AHP2 Ahp2p in Candida albicans

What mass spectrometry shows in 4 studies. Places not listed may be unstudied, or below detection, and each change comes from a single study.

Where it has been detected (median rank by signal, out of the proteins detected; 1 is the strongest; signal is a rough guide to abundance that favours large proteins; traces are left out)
  cultured cells: #1600 of 3600 (3 studies, 810 to 1700)
  bone marrow-derived macrophages (Mus musculus with Candida albicans): #5600 of 9300 (1 study)

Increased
  Lee medium vs YNB minimal medium, in Candida albicans SC5314 cells: 2.5-fold (n=4)